# TST, Sulfurtransferase in Canis lupus

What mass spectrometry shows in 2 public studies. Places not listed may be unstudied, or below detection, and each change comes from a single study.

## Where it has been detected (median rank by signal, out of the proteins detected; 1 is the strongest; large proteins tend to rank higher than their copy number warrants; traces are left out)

mammary tumor [rank 600 of 2000 (1 study)]

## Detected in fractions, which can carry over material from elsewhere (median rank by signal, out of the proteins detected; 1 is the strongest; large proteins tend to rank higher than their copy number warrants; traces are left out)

cecum, mucus [rank 280 of 2700 (1 study)]
proximal colon, mucus [rank 320 of 3200 (1 study)]
distal colon, mucus [rank 350 of 3600 (1 study)]

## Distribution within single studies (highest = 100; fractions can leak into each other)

cecum mucus 100, proximal colon mucus 83, distal colon mucus 54, stomach mucus 29, down to duodenum mucus 1